Title: Danio rerio cds2 Phosphatidate cytidylyltransferase

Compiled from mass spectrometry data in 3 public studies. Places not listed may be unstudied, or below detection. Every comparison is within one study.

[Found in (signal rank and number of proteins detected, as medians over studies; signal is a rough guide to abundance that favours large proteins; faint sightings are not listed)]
  sperm; #1400 of 4700 (1 study)
  larva; #2600 of 6000 (1 study)
  PAC2 cells; #3300 of 6400 (1 study)

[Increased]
  zebrafish PAC2 embryonic cell line cultured cells; day 18 (early stationary phase) vs day 7 (mid-exponential phase): 1.6× (n=3)